# H16_B0701 (UPF0229 protein H16_B0701) in Cupriavidus necator

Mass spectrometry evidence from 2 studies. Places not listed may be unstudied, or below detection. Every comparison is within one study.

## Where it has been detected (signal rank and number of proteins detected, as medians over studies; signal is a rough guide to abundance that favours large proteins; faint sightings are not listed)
• cultured cells  rank 1400 of 3100 (2 studies, 700 to 2100)

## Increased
• Cupriavidus necator H16 strain 2071 autotrophic cultures; 5% CO2 vs 0.05% CO2: 1.7x (n=3)

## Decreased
• Cupriavidus necator H16 cells from substrate-limited chemostats; dilution rate 0.25 per h vs 0.05 per h, both fructose-limited: 6.2x (n=4)
• Cupriavidus necator H16 cells from substrate-limited chemostats; dilution rate 0.25 per h vs 0.05 per h, both formate-limited: 6x (n=4)